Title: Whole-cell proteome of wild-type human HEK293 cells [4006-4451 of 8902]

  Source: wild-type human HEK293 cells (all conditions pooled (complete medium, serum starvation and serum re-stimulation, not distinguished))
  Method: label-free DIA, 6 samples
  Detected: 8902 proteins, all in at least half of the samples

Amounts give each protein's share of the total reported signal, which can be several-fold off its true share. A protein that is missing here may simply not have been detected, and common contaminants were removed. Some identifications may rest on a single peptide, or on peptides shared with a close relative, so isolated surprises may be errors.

Symbol	Description	Share (ppm)	Seen in
KLC3	Kinesin light chain 3	31	6/6
WDR76	WD repeat-containing protein 76	31	6/6
GPM6B	Neuronal membrane glycoprotein M6-b	31	6/6
ZCCHC10	Zinc finger CCHC domain-containing protein 10	31	6/6
MRPL4	Large ribosomal subunit protein uL4m	31	6/6
PIGK	GPI-anchor transamidase	31	6/6
ATG4B	Cysteine protease ATG4B	31	6/6
WDR11	WD repeat-containing protein 11	31	6/6
RPS19BP1	Active regulator of SIRT1	31	6/6
NUDT12	NAD-capped RNA hydrolase NUDT12	31	6/6
LSR	Lipolysis-stimulated lipoprotein receptor	31	6/6
NXT2	NTF2-related export protein 2	31	6/6
ZNF622	Cytoplasmic 60S subunit biogenesis factor ZNF622	31	6/6
NME3	Nucleoside diphosphate kinase 3	31	6/6
MRPS17	Small ribosomal subunit protein uS17m	31	6/6
AGFG1	Arf-GAP domain and FG repeat-containing protein 1	31	6/6
ARRB1	Beta-arrestin-1	31	6/6
SLMAP	Sarcolemmal membrane-associated protein	31	6/6
DLG3	Disks large homolog 3	31	6/6
TOPORS	E3 ubiquitin-protein ligase Topors	31	6/6
DNPEP	Aspartyl aminopeptidase	31	6/6
DHRS3	Short-chain dehydrogenase/reductase 3	31	6/6
JMJD1C	Probable JmjC domain-containing histone demethylation protein 2C	31	6/6
ELMOD2	ELMO domain-containing protein 2	31	6/6
GAK	Cyclin-G-associated kinase	31	6/6
SIX5	Homeobox protein SIX5	31	6/6
AACS	Acetoacetyl-CoA synthetase	31	6/6
CENPE	Centromere-associated protein E	31	6/6
SLC6A15	Sodium-dependent neutral amino acid transporter B(0)AT2	31	6/6
KCTD15	BTB/POZ domain-containing protein KCTD15	31	6/6
POLR3E	DNA-directed RNA polymerase III subunit RPC5	31	6/6
MIS18BP1	Mis18-binding protein 1	31	6/6
INTS7	Integrator complex subunit 7	31	6/6
TSNAX	Translin-associated protein X	31	6/6
ZYX	Zyxin	31	6/6
COG5	Conserved oligomeric Golgi complex subunit 5	31	6/6
PMAIP1	Phorbol-12-myristate-13-acetate-induced protein 1	31	6/6
PLEKHH3	Pleckstrin homology domain-containing family H member 3	31	6/6
GGA3	ADP-ribosylation factor-binding protein GGA3	30	6/6
BAG3	BAG family molecular chaperone regulator 3	30	6/6
BRD9	Bromodomain-containing protein 9	30	6/6
ECT2	Protein ECT2	30	6/6
ATG16L1	Autophagy-related protein 16-1	30	6/6
TMED2	Transmembrane emp24 domain-containing protein 2	30	6/6
MTARC2	Mitochondrial amidoxime reducing component 2	30	6/6
ELP2	Elongator complex protein 2	30	6/6
CFAP36	Cilia- and flagella-associated protein 36	30	6/6
PIBF1	Progesterone-induced-blocking factor 1	30	6/6
STX16	Syntaxin-16	30	6/6
SLC7A2	Cationic amino acid transporter 2	30	6/6
CCPG1	Cell cycle progression protein 1	30	6/6
MTHFR	Methylenetetrahydrofolate reductase (NADPH)	30	6/6
ZNHIT6	Box C/D snoRNA protein 1	30	6/6
RNASEH2A	Ribonuclease H2 subunit A	30	6/6
PEX19	Peroxisomal biogenesis factor 19	30	6/6
PSME4	Proteasome activator complex subunit 4	30	6/6
MERTK	Tyrosine-protein kinase Mer	30	6/6
WRAP53	Telomerase Cajal body protein 1	30	6/6
AKAP9	A-kinase anchor protein 9	30	6/6
SEC24B	Protein transport protein Sec24B	30	6/6
NRF1	Nuclear respiratory factor 1	30	6/6
SPAST	Spastin	30	6/6
CDKN2C	Cyclin-dependent kinase 4 inhibitor C	30	6/6
SLAIN1	SLAIN motif-containing protein 1	30	6/6
GCAT	2-amino-3-ketobutyrate coenzyme A ligase, mitochondrial	30	6/6
SACS	Sacsin	30	6/6
FYTTD1	UAP56-interacting factor	30	6/6
TMEM205	Transmembrane protein 205	30	6/6
CCS	Copper chaperone for superoxide dismutase	30	6/6
NCKAP5L	Nck-associated protein 5-like	30	6/6
GIT1	ARF GTPase-activating protein GIT1	30	6/6
PIGT	GPI-anchor transamidase component PIGT	30	6/6
OTUD4	OTU domain-containing protein 4	30	6/6
ARHGAP45	Rho GTPase-activating protein 45	30	6/6
SLX9	Ribosome biogenesis protein SLX9 homolog	30	6/6
CACNA2D1	Voltage-dependent calcium channel subunit alpha-2/delta-1	30	6/6
ERI3	ERI1 exoribonuclease 3	30	6/6
PSMG2	Proteasome assembly chaperone 2	30	6/6
TGFBR3	Transforming growth factor beta receptor type 3	30	6/6
AIFM2	Ferroptosis suppressor protein 1	30	6/6
NSUN4	5-cytosine rRNA methyltransferase NSUN4	30	6/6
DLGAP5	Disks large-associated protein 5	30	6/6
XPNPEP3	Xaa-Pro aminopeptidase 3	30	6/6
VAMP3	Vesicle-associated membrane protein 3	30	6/6
TRAPPC1	Trafficking protein particle complex subunit 1	30	6/6
SH3BGRL3	SH3 domain-binding glutamic acid-rich-like protein 3	30	6/6
RFT1	Man(5)GlcNAc(2)-PP-dolichol translocation protein RFT1	30	6/6
ANXA4	Annexin A4	30	6/6
USP32	Ubiquitin carboxyl-terminal hydrolase 32	30	6/6
CAVIN1	Caveolae-associated protein 1	30	6/6
SCRN3	Secernin-3	30	6/6
PPM1F	Protein phosphatase 1F	30	6/6
RCE1	CAAX prenyl protease 2	30	6/6
ATG7	Ubiquitin-like modifier-activating enzyme ATG7	30	6/6
TMEM126A	Transmembrane protein 126A	30	6/6
LCLAT1	Lysocardiolipin acyltransferase 1	30	6/6
TMED8	Protein TMED8	30	6/6
QRSL1	Glutamyl-tRNA(Gln) amidotransferase subunit A, mitochondrial	30	6/6
NUDT16	U8 snoRNA-decapping enzyme	30	6/6
RRAS2	Ras-related protein R-Ras2	30	6/6
RAB29	Ras-related protein Rab-7L1	30	6/6
JADE1	Protein Jade-1	30	6/6
COA4	Cytochrome c oxidase assembly factor 4 homolog, mitochondrial	30	6/6
PCGF6	Polycomb group RING finger protein 6	30	6/6
PRKCD	Protein kinase C delta type	30	6/6
KIF7	Kinesin-like protein KIF7	30	6/6
RALGAPB	Ral GTPase-activating protein subunit beta	30	6/6
NSUN5	28S rRNA (cytosine-C(5))-methyltransferase	30	6/6
BMPR2	Bone morphogenetic protein receptor type-2	30	6/6
NEK7	Serine/threonine-protein kinase Nek7	30	6/6
EIF1AD	Probable RNA-binding protein EIF1AD	30	6/6
GLT8D1	Glycosyltransferase 8 domain-containing protein 1	30	6/6
WARS2	Tryptophan--tRNA ligase, mitochondrial	30	6/6
IFT25	Intraflagellar transport protein 25 homolog	30	6/6
UBE2G1	Ubiquitin-conjugating enzyme E2 G1	30	6/6
PIK3CA	Phosphatidylinositol 4,5-bisphosphate 3-kinase catalytic subunit alpha isoform	30	6/6
NCKIPSD	NCK-interacting protein with SH3 domain	30	6/6
C2CD5	C2 domain-containing protein 5	30	6/6
ATP13A1	Endoplasmic reticulum transmembrane helix translocase	30	6/6
YY1	Transcriptional repressor protein YY1	29	6/6
OPA3	Optic atrophy 3 protein	29	6/6
SMAP1	Stromal membrane-associated protein 1	29	6/6
TMT1A	Thiol S-methyltransferase TMT1A	29	6/6
GABPA	GA-binding protein alpha chain	29	6/6
FGFR3	Fibroblast growth factor receptor 3	29	6/6
TOM1L1	TOM1-like protein 1	29	6/6
POLR3F	DNA-directed RNA polymerase III subunit RPC6	29	6/6
PTPRG	Receptor-type tyrosine-protein phosphatase gamma	29	6/6
ATG4A	Cysteine protease ATG4A	29	6/6
CNNM4	Metal transporter CNNM4	29	6/6
ZFP91	E3 ubiquitin-protein ligase ZFP91	29	6/6
AIF1L	Allograft inflammatory factor 1-like	29	6/6
CLP1	Polyribonucleotide 5'-hydroxyl-kinase Clp1	29	6/6
ATP5IF1	ATPase inhibitor, mitochondrial	29	6/6
GLB1L2	Beta-galactosidase-1-like protein 2	29	6/6
GINS4	DNA replication complex GINS protein SLD5	29	6/6
PEX1	Peroxisomal ATPase PEX1	29	6/6
NCAM1	Neural cell adhesion molecule 1	29	6/6
MED16	Mediator of RNA polymerase II transcription subunit 16	29	6/6
THUMPD3	tRNA (guanine(6)-N(2))-methyltransferase THUMP3	29	6/6
SLBP	Histone RNA hairpin-binding protein	29	6/6
FYCO1	FYVE and coiled-coil domain-containing protein 1	29	6/6
ISCU	Iron-sulfur cluster assembly enzyme ISCU	29	6/6
GGPS1	Geranylgeranyl pyrophosphate synthase	29	6/6
RABEP1	Rab GTPase-binding effector protein 1	29	6/6
NHERF2	Na(+)/H(+) exchange regulatory cofactor NHE-RF2	29	6/6
NELFB	Negative elongation factor B	29	6/6
CISD1	CDGSH iron-sulfur domain-containing protein 1	29	6/6
PTGR3	Prostaglandin reductase 3	29	6/6
NDC80	Kinetochore protein NDC80 homolog	29	6/6
WASL	Actin nucleation-promoting factor WASL	29	6/6
FHOD1	FH1/FH2 domain-containing protein 1	29	6/6
CTSV	Cathepsin L2	29	6/6
CDK6	Cyclin-dependent kinase 6	29	6/6
METTL1	tRNA (guanine-N(7)-)-methyltransferase	29	6/6
ANAPC5	Anaphase-promoting complex subunit 5	29	6/6
SALL3	Sal-like protein 3	29	6/6
FZD7	Frizzled-7	29	6/6
ELL	RNA polymerase II elongation factor ELL	29	6/6
GPT2	Alanine aminotransferase 2	29	6/6
PAAF1	Proteasomal ATPase-associated factor 1	29	6/6
LGALS3BP	Galectin-3-binding protein	29	6/6
RECQL5	ATP-dependent DNA helicase Q5	29	6/6
STARD7	StAR-related lipid transfer protein 7, mitochondrial	29	6/6
SLC37A3	Sugar phosphate exchanger 3	29	6/6
BORCS6	BLOC-1-related complex subunit 6	29	6/6
PCCB	Propionyl-CoA carboxylase beta chain, mitochondrial	29	6/6
PCDH19	Protocadherin-19	29	6/6
PRUNE1	Exopolyphosphatase PRUNE1	29	6/6
NFKB1	Nuclear factor NF-kappa-B p105 subunit	29	6/6
PIP4P1	Type 1 phosphatidylinositol 4,5-bisphosphate 4-phosphatase	29	6/6
DHX34	Probable ATP-dependent RNA helicase DHX34	29	6/6
SUV39H1	Histone-lysine N-methyltransferase SUV39H1	29	6/6
PI4K2B	Phosphatidylinositol 4-kinase type 2-beta	29	6/6
NFRKB	Nuclear factor related to kappa-B-binding protein	29	6/6
ZBTB11	Zinc finger and BTB domain-containing protein 11	29	6/6
PDP1	[Pyruvate dehydrogenase [acetyl-transferring]]-phosphatase 1, mitochondrial	29	6/6
BSDC1	BSD domain-containing protein 1	29	6/6
SPIN1	Spindlin-1	29	6/6
TENT4B	Terminal nucleotidyltransferase 4B	29	6/6
CUL7	Cullin-7	29	6/6
ZNF830	Zinc finger protein 830	29	6/6
ELOVL4	Very long chain fatty acid elongase 4	29	6/6
AHCTF1	Protein ELYS	29	6/6
RAPGEF6	Rap guanine nucleotide exchange factor 6	29	6/6
CDCA7L	Cell division cycle-associated 7-like protein	29	6/6
KDM2B	Lysine-specific demethylase 2B	29	6/6
ARFGAP3	ADP-ribosylation factor GTPase-activating protein 3	29	6/6
ZNF629	Zinc finger protein 629	29	6/6
RNF214	RING finger protein 214	29	6/6
H1-0	Histone H1.0	29	6/6
SNTB1	Beta-1-syntrophin	29	6/6
BLTP3A	Bridge-like lipid transfer protein family member 3A	29	6/6
LPCAT3	Lysophospholipid acyltransferase 5	29	6/6
GNB1L	Guanine nucleotide-binding protein subunit beta-like protein 1	29	6/6
SPG11	Spatacsin	29	6/6
STX5	Syntaxin-5	28	6/6
PRRC2B	Protein PRRC2B	28	6/6
PSMG3	Proteasome assembly chaperone 3	28	6/6
HPF1	Histone PARylation factor 1	28	6/6
CDC42BPB	Serine/threonine-protein kinase MRCK beta	28	6/6
TTC12	Tetratricopeptide repeat protein 12	28	6/6
SYNJ1	Synaptojanin-1	28	6/6
PYCR3	Pyrroline-5-carboxylate reductase 3	28	6/6
RAMAC	RNA guanine-N7 methyltransferase activating subunit	28	6/6
FHL2	Four and a half LIM domains protein 2	28	6/6
MTFR1L	Mitochondrial fission regulator 1-like	28	6/6
USP3	Ubiquitin carboxyl-terminal hydrolase 3	28	6/6
DHPS	Deoxyhypusine synthase	28	6/6
CXXC1	CXXC-type zinc finger protein 1	28	6/6
RECQL4	ATP-dependent DNA helicase Q4	28	6/6
POLA2	DNA polymerase alpha subunit B	28	6/6
DNTTIP1	Deoxynucleotidyltransferase terminal-interacting protein 1	28	6/6
RANBP17	Ran-binding protein 17	28	6/6
FASTKD5	FAST kinase domain-containing protein 5, mitochondrial	28	6/6
WDTC1	WD and tetratricopeptide repeats protein 1	28	6/6
ACTR8	Actin-related protein 8	28	6/6
RPS6KA1	Ribosomal protein S6 kinase alpha-1	28	6/6
ZYG11B	Protein zyg-11 homolog B	28	6/6
RMC1	Regulator of MON1-CCZ1 complex	28	6/6
H3-3A	Histone H3.3	28	6/6
BCKDHA	2-oxoisovalerate dehydrogenase subunit alpha, mitochondrial	28	6/6
BID	BH3-interacting domain death agonist	28	6/6
PEA15	Astrocytic phosphoprotein PEA-15	28	6/6
TADA1	Transcriptional adapter 1	28	6/6
NARS2	Asparaginyl-tRNA synthetase	28	6/6
POTEI	POTE ankyrin domain family member I	28	6/6
LRRC8E	Volume-regulated anion channel subunit LRRC8E	28	6/6
NOL12	Nucleolar protein 12	28	6/6
MAFG	Transcription factor MafG	28	6/6
NDUFB5	NADH dehydrogenase [ubiquinone] 1 beta subcomplex subunit 5, mitochondrial	28	6/6
GGA2	ADP-ribosylation factor-binding protein GGA2	28	6/6
BARD1	BRCA1-associated RING domain protein 1	28	6/6
ARID4B	AT-rich interactive domain-containing protein 4B	28	6/6
SH3GLB2	Endophilin-B2	28	6/6
LACTB	Serine beta-lactamase-like protein LACTB, mitochondrial	28	6/6
JUN	Transcription factor Jun	28	6/6
NUMBL	Numb-like protein	28	6/6
AGO1	Protein argonaute-1	28	6/6
ZNF592	Zinc finger protein 592	28	6/6
FRS2	Fibroblast growth factor receptor substrate 2	28	6/6
ABHD11	sn-1-specific diacylglycerol lipase ABHD11	28	6/6
UBE2W	Ubiquitin-conjugating enzyme E2 W	28	6/6
RNF128	E3 ubiquitin-protein ligase RNF128	28	6/6
WDR46	WD repeat-containing protein 46	28	6/6
ITGB3BP	Centromere protein R	28	6/6
RARS2	Probable arginine--tRNA ligase, mitochondrial	28	6/6
DIP2B	Disco-interacting protein 2 homolog B	28	6/6
PRPH	Peripherin	28	6/6
SCFD2	Sec1 family domain-containing protein 2	28	6/6
B3GLCT	Beta-1,3-glucosyltransferase	28	6/6
RPS6KA3	Ribosomal protein S6 kinase alpha-3	28	6/6
MIA3	Transport and Golgi organization protein 1 homolog	28	6/6
TMEM230	Transmembrane protein 230	28	6/6
PLP2	Proteolipid protein 2	28	6/6
COG6	Conserved oligomeric Golgi complex subunit 6	28	6/6
TBC1D10B	TBC1 domain family member 10B	28	6/6
INPP5K	Inositol polyphosphate 5-phosphatase K	28	6/6
PARD6B	Partitioning defective 6 homolog beta	28	6/6
ALDH4A1	Delta-1-pyrroline-5-carboxylate dehydrogenase, mitochondrial	28	6/6
MLLT11	Protein AF1q	28	6/6
SEC24D	Protein transport protein Sec24D	28	6/6
HIRIP3	HIRA-interacting protein 3	28	6/6
PLEKHA1	Pleckstrin homology domain-containing family A member 1	28	6/6
FXN	Frataxin, mitochondrial	28	6/6
ARMC1	Armadillo repeat-containing protein 1	28	6/6
STRIP1	Striatin-interacting protein 1	28	6/6
TAF4	Transcription initiation factor TFIID subunit 4	28	6/6
CMPK2	UMP-CMP kinase 2, mitochondrial	28	6/6
SIRT1	NAD-dependent protein deacetylase sirtuin-1	28	6/6
PLPP3	Phospholipid phosphatase 3	27	6/6
IRAK1	Interleukin-1 receptor-associated kinase 1	27	6/6
STK3	Serine/threonine-protein kinase 3	27	6/6
WWP2	NEDD4-like E3 ubiquitin-protein ligase WWP2	27	6/6
PPP4R1	Serine/threonine-protein phosphatase 4 regulatory subunit 1	27	6/6
TRIM24	Transcription intermediary factor 1-alpha	27	6/6
INTS9	Integrator complex subunit 9	27	6/6
FIBP	Acidic fibroblast growth factor intracellular-binding protein	27	6/6
ACBD6	Acyl-CoA-binding domain-containing protein 6	27	6/6
BORCS5	BLOC-1-related complex subunit 5	27	6/6
USP16	Ubiquitin carboxyl-terminal hydrolase 16	27	6/6
SEC61B	Protein transport protein Sec61 subunit beta	27	6/6
PRKACA	cAMP-dependent protein kinase catalytic subunit alpha	27	6/6
OSTM1	Osteopetrosis-associated transmembrane protein 1	27	6/6
CNOT4	CCR4-NOT transcription complex subunit 4	27	6/6
KCTD5	BTB/POZ domain-containing protein KCTD5	27	6/6
KPNA4	Importin subunit alpha-3	27	6/6
STAM	Signal transducing adapter molecule 1	27	6/6
ZDHHC13	Palmitoyltransferase ZDHHC13	27	6/6
POP4	Ribonuclease P protein subunit p29	27	6/6
PNKD	Probable thioesterase PNKD	27	6/6
RBM33	RNA-binding protein 33	27	6/6
MIB1	E3 ubiquitin-protein ligase MIB1	27	6/6
ATP11C	Phospholipid-transporting ATPase IG	27	6/6
CEMIP2	Cell surface hyaluronidase CEMIP2	27	6/6
RO60	RNA-binding protein RO60	27	6/6
WDR91	WD repeat-containing protein 91	27	6/6
MRPL47	Large ribosomal subunit protein uL29m	27	6/6
L2HGDH	L-2-hydroxyglutarate dehydrogenase, mitochondrial	27	6/6
GOLIM4	Golgi integral membrane protein 4	27	6/6
SNCA	Alpha-synuclein	27	6/6
CUL4A	Cullin-4A	27	6/6
BDH2	Dehydrogenase/reductase SDR family member 6	27	6/6
SOAT1	Sterol O-acyltransferase 1	27	6/6
SDC1	Syndecan-1	27	6/6
SLC30A1	Proton-coupled zinc antiporter SLC30A1	27	6/6
CHMP2B	Charged multivesicular body protein 2b	27	6/6
LONP2	Lon protease homolog 2, peroxisomal	27	6/6
MT-ATP8	ATP synthase F(0) complex subunit 8	27	6/6
PHC1	Polyhomeotic-like protein 1	27	6/6
POLR3D	DNA-directed RNA polymerase III subunit RPC4	27	6/6
PTPN2	Tyrosine-protein phosphatase non-receptor type 2	27	6/6
MICOS13	MICOS complex subunit MIC13	27	6/6
NAGLU	Alpha-N-acetylglucosaminidase	27	6/6
RNASEH2B	Ribonuclease H2 subunit B	27	6/6
ZNF451	E3 SUMO-protein ligase ZNF451	27	6/6
FBXL20	F-box/LRR-repeat protein 20	27	6/6
SENP7	Sentrin-specific protease 7	27	6/6
NT5DC3	5'-nucleotidase domain-containing protein 3	27	6/6
LRRC42	Leucine-rich repeat-containing protein 42	27	6/6
EOLA1/EOLA2	Protein EOLA1	27	6/6
WRNIP1	ATPase WRNIP1	27	6/6
ATP11A	Phospholipid-transporting ATPase IH	27	6/6
PIK3R3	Phosphatidylinositol 3-kinase regulatory subunit gamma	27	6/6
FOCAD	Focadhesin	27	6/6
TRMT1L	tRNA (guanine(27)-N(2))-dimethyltransferase	27	6/6
PCDH9	Protocadherin-9	27	6/6
BRCA1	Breast cancer type 1 susceptibility protein	27	6/6
GNPAT	Dihydroxyacetone phosphate acyltransferase	27	6/6
FECH	Ferrochelatase, mitochondrial	27	6/6
TKFC	Triokinase/FMN cyclase	27	6/6
GPATCH8	G patch domain-containing protein 8	27	6/6
POLG2	DNA polymerase subunit gamma-2	27	6/6
NELFCD	Negative elongation factor C/D	27	6/6
HIPK4	Homeodomain-interacting protein kinase 4	27	6/6
VMA22	Vacuolar ATPase assembly protein VMA22	27	6/6
ANP32E	Acidic leucine-rich nuclear phosphoprotein 32 family member E	27	6/6
NETO2	Neuropilin and tolloid-like protein 2	27	6/6
GRK2	Beta-adrenergic receptor kinase 1	27	6/6
TTK	Dual specificity protein kinase TTK	27	6/6
ASF1B	Histone chaperone ASF1B	27	6/6
ANXA3	Annexin A3	27	6/6
BCL2L13	Bcl-2-like protein 13	27	6/6
NUDCD3	NudC domain-containing protein 3	27	6/6
FBXO22	F-box only protein 22	27	6/6
MTAP	S-methyl-5'-thioadenosine phosphorylase	27	6/6
EVC	EvC complex member EVC	27	6/6
DUS3L	tRNA-dihydrouridine(47) synthase [NAD(P)(+)]-like	27	6/6
ANKS1A	Ankyrin repeat and SAM domain-containing protein 1A	27	6/6
ALKAL2	ALK and LTK ligand 2	27	5/6
TRIM6	Tripartite motif-containing protein 6	27	6/6
INTS4	Integrator complex subunit 4	27	6/6
PIK3C3	Phosphatidylinositol 3-kinase catalytic subunit type 3	27	6/6
MTARC1	Mitochondrial amidoxime-reducing component 1	27	6/6
LRP10	Low-density lipoprotein receptor-related protein 10	27	6/6
NSL1	Kinetochore-associated protein NSL1 homolog	27	6/6
QNG1	Queuosine 5'-phosphate N-glycosylase/hydrolase	27	6/6
TBC1D31	TBC1 domain family member 31	27	6/6
LYRM4	LYR motif-containing protein 4	27	6/6
PDCL3	Phosducin-like protein 3	26	6/6
DCP1A	mRNA-decapping enzyme 1A	26	6/6
FBXO28	F-box only protein 28	26	6/6
TONSL	Tonsoku-like protein	26	6/6
PIGS	GPI-anchor transamidase component PIGS	26	6/6
FRMD6	FERM domain-containing protein 6	26	6/6
SLC25A20	Mitochondrial carnitine/acylcarnitine carrier protein	26	6/6
CCDC59	Thyroid transcription factor 1-associated protein 26	26	6/6
CDCA2	Cell division cycle-associated protein 2	26	6/6
HRAS	GTPase HRas	26	6/6
NMNAT1	Nicotinamide/nicotinic acid mononucleotide adenylyltransferase 1	26	6/6
ZCRB1	Zinc finger CCHC-type and RNA-binding motif-containing protein 1	26	6/6
CHIC2	Cysteine-rich hydrophobic domain-containing protein 2	26	6/6
MALT1	Mucosa-associated lymphoid tissue lymphoma translocation protein 1	26	6/6
LCMT1	Leucine carboxyl methyltransferase 1	26	6/6
ATF2	Cyclic AMP-dependent transcription factor ATF-2	26	6/6
SPRYD7	SPRY domain-containing protein 7	26	6/6
MPDU1	Mannose-P-dolichol utilization defect 1 protein	26	6/6
BCAP29	B-cell receptor-associated protein 29	26	6/6
MRPL52	Large ribosomal subunit protein mL52	26	6/6
THUMPD1	THUMP domain-containing protein 1	26	6/6
MED25	Mediator of RNA polymerase II transcription subunit 25	26	6/6
TGFBR1	TGF-beta receptor type-1	26	6/6
RPTOR	Regulatory-associated protein of mTOR	26	6/6
CETN2	Centrin-2	26	6/6
COMMD2	COMM domain-containing protein 2	26	6/6
HGF	Hepatocyte growth factor	26	6/6
DYRK1A	Dual specificity tyrosine-phosphorylation-regulated kinase 1A	26	6/6
TMEM9	Proton-transporting V-type ATPase complex assembly regulator TMEM9	26	6/6
IL1RAP	Interleukin-1 receptor accessory protein	26	6/6
AAMP	Angio-associated migratory cell protein	26	6/6
C19orf47	Uncharacterized protein C19orf47	26	6/6
CYTH1	Cytohesin-1	26	6/6
SH3BGRL2	SH3 domain-binding glutamic acid-rich-like protein 2	26	6/6
ZPR1	Zinc finger protein ZPR1	26	6/6
PNPO	Pyridoxine-5'-phosphate oxidase	26	6/6
SMARCA2	SWI/SNF-related matrix-associated actin-dependent regulator of chromatin subfamily A member 2	26	6/6
INIP	SOSS complex subunit C	26	6/6
POLE3	DNA polymerase epsilon subunit 3	26	6/6
ZNF48	Zinc finger protein 48	26	6/6
QRICH1	Transcriptional regulator QRICH1	26	6/6
NDUFB7	NADH dehydrogenase [ubiquinone] 1 beta subcomplex subunit 7	26	6/6
SEMA4C	Semaphorin-4C	26	6/6
PURB	Transcriptional regulator protein Pur-beta	26	6/6
ERMP1	Endoplasmic reticulum metallopeptidase 1	26	6/6
ACP6	Lysophosphatidic acid phosphatase type 6	26	6/6
FLCN	Folliculin	26	6/6
RUFY3	Protein RUFY3	26	6/6
RNF169	E3 ubiquitin-protein ligase RNF169	26	6/6
MIA2	Melanoma inhibitory activity protein 2	26	6/6
CABLES2	CDK5 and ABL1 enzyme substrate 2	26	6/6
POLE4	DNA polymerase epsilon subunit 4	26	6/6
CIR1	Corepressor interacting with RBPJ 1	26	6/6
TMEM43	Transmembrane protein 43	26	6/6
TBC1D23	TBC1 domain family member 23	26	6/6
KGD4	Alpha-ketoglutarate dehydrogenase component 4	26	6/6
FRRS1	Ferric-chelate reductase 1	26	6/6
PEAK1	Inactive tyrosine-protein kinase PEAK1	26	6/6
LAPTM4A	Lysosomal-associated transmembrane protein 4A	26	6/6
RAB3B	Ras-related protein Rab-3B	26	6/6
MTF2	Metal-response element-binding transcription factor 2	26	6/6
RWDD1	RWD domain-containing protein 1	26	6/6
MPI	Mannose-6-phosphate isomerase	26	6/6
NDUFB4	NADH dehydrogenase [ubiquinone] 1 beta subcomplex subunit 4	26	6/6
KMT2B	Histone-lysine N-methyltransferase 2B	26	6/6
POU3F3	POU domain, class 3, transcription factor 3	26	6/6
LAMB1	Laminin subunit beta-1	26	6/6
SMAD2	Mothers against decapentaplegic homolog 2	26	6/6
EBP	3-beta-hydroxysteroid-Delta(8),Delta(7)-isomerase	26	6/6
SMPD1	Sphingomyelin phosphodiesterase	26	6/6
SNIP1	Smad nuclear-interacting protein 1	26	6/6
KATNA1	Katanin p60 ATPase-containing subunit A1	26	6/6
TESC	Calcineurin B homologous protein 3	26	6/6
STX6	Syntaxin-6	26	6/6
PHC3	Polyhomeotic-like protein 3	25	6/6
ATF7	Cyclic AMP-dependent transcription factor ATF-7	25	6/6
IRF2BPL	Probable E3 ubiquitin-protein ligase IRF2BPL	25	6/6
OTUD7B	OTU domain-containing protein 7B	25	6/6
TRAK1	Trafficking kinesin-binding protein 1	25	6/6
TIMM10B	Mitochondrial import inner membrane translocase subunit Tim10 B	25	6/6
ACOT9	Acyl-coenzyme A thioesterase 9, mitochondrial	25	6/6
FBXW11	F-box/WD repeat-containing protein 11	25	6/6
GPM6A	Neuronal membrane glycoprotein M6-a	25	6/6
SUV39H2	Histone-lysine N-methyltransferase SUV39H2	25	6/6
SBF1	Myotubularin-related protein 5	25	6/6
DCPS	m7GpppX diphosphatase	25	6/6
CRIPT	Cysteine-rich PDZ-binding protein	25	6/6